Mus musculus Rusc2 (AP-4 complex accessory subunit RUSC2)

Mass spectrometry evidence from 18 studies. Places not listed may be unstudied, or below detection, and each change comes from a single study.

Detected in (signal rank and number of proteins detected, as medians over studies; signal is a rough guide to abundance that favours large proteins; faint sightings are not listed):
* cortical GFP-negative cells | rank 2200 of 4700 (1 study)
* calvaria | rank 2300 of 4600 (1 study)
* cortical neurons | rank 4500 of 8600 (1 study)
* glomeruli | rank 5200 of 9700 (1 study)
* lung fibroblasts | rank 4700 of 7100 (1 study)
* brain | rank 6000 of 9900 (1 study)
* striatum | rank 6000 of 8800 (1 study)

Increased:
* 6-AN/Cys@ZIF-8 (24 h) vs untreated — mouse Hepa1-6 hepatoma cells — 3.5-fold (n=4)
* LPS (24 h) vs untreated, in wild type cells — immortalized adult-derived mouse microglial (IMG) cells — 2-fold (n=3)
* LPS (24 h) vs untreated, in Kdm5b knockout cells — immortalized adult-derived mouse microglial (IMG) cells — 2-fold (n=3)
* early diplotene vs late pachytene spermatocytes — sorted male germ cells from mouse testis — 2.3-fold (n=3)

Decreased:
* oxaliplatin (50 uM, 48 h) vs vehicle — cultured dorsal root ganglion explants of adult wild-type mice — 1.5-fold (n=4)

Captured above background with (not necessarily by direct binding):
* TurboID pull-down vs general negative control — TurboID streptavidin pull-downs from mouse embryonic fibroblast cells — 2.9-fold (n=5)
* PSD95 intrabody-TurboID vs control TurboID, wild-type mice, 1 month — biotinylated proteins captured from hippocampal CA1 pyramidal neurons of mice — 2.5-fold (n=4)
* Homer1 intrabody-TurboID vs control TurboID — biotinylated proteins captured from hippocampal CA1 pyramidal neurons of mice — 4.4-fold (n=4)
* RACK2 pull-down vs beads without RACK2, both with 10 uM KIKIC peptide — pull-downs with avidin beads from mouse liver lysate — 2.2-fold (n=2)

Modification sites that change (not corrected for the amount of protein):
* S1289 phosphorylation (Q80U22): pilocarpine-induced status epilepticus vs mock treatment, both 4 h after, diazepam given to both — hippocampus of adult male C57BL/6N mice — 1.5-fold lower (n=4)
* S517 phosphorylation (Q80U22): 32 °C vs 37 °C, both in 350 mOsm/l medium — quiescent primary lung fibroblasts from mice, grown to confluence in culture — 1.6-fold lower (n=2)
* S557 phosphorylation (Q80U22): 4OHT induction of cRAF-ErT2 (2 h) vs non-induced, both with DMSO — Erk1-knockout, Erk2-null mouse embryonic stem cells expressing analogue-sensitive Erk2 Q103A and inducible cRAF-ErT2 — 1.5-fold lower (n=3)
* S770 phosphorylation (Q80U22): JAK2 V617F vs wild-type JAK2, both untreated — mouse Ba/F3 pro-B cells expressing JAK2 — 4.2-fold higher (n=4)
* S770 phosphorylation (Q80U22): HBSS starvation (1 h) vs fed DMEM, in ULK1-re-expressing cells — ULK1/ULK2 double knockout mouse embryonic fibroblasts — 3.8-fold lower (n=5)